PA1688 (Uncharacterized protein) in Pseudomonas aeruginosa [G3XD03]

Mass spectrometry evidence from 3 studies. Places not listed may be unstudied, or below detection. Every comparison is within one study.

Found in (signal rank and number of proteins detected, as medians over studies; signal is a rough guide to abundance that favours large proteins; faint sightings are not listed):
• cultured cells (Pseudomonas aeruginosa with Pseudomonas phage phiKZ) — #2000 of 3300 (1 study)
• cultured cells (Pseudomonas aeruginosa with Pseudomonas phage WCHPA-P1) — #2000 of 3400 (1 study)

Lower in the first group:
• oxaborole-resistant mutant 5 vs wild type — Pseudomonas aeruginosa cultured in LB medium to early stationary phase — 4.7-fold (n=4)
• oxaborole-resistant mutant 7 vs wild type — Pseudomonas aeruginosa cultured in LB medium to early stationary phase — 4.3-fold (n=4)
• oxaborole-resistant mutant 10 vs wild type — Pseudomonas aeruginosa cultured in LB medium to early stationary phase — 8.7-fold (n=4)
• oxaborole-resistant mutant 11 vs wild type — Pseudomonas aeruginosa cultured in LB medium to early stationary phase — 19-fold (n=4)